Title: ERABP1 (Auxin-binding protein 1) in Arabidopsis thaliana [P33487]

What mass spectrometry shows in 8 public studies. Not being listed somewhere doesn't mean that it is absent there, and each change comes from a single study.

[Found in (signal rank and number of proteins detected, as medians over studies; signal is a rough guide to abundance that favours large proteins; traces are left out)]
- mature pollen  rank 1200 of 3700 (1 study)
- seed  rank 3300 of 7800 (1 study)
- seedling  rank 3200 of 6100 (3 studies, 2400 to 3400)
- whole plant  rank 5000 of 8400 (2 studies, 4300 to 5600)

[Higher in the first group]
- Cvi-0 vs Col-0, imbibed seeds, monosomal fraction — seeds of Arabidopsis thaliana accession Cvi-0 vs seeds of Arabidopsis thaliana accession Col-0 — 3.1-fold (n=3)
- carbon starvation vs control with carbon, in atg5 knockout — Arabidopsis thaliana plants — 1.5-fold (n=4)
- carbon starvation vs control with carbon, in atg7 knockout — Arabidopsis thaliana plants — 1.6-fold (n=4)
- nitrogen starvation vs control with nitrogen, in atg7 knockout — Arabidopsis thaliana plants — 1.6-fold (n=4)
- nitrogen starvation vs control with nitrogen, in atg8 nine-gene mutant — Arabidopsis thaliana plants — 1.5-fold (n=4)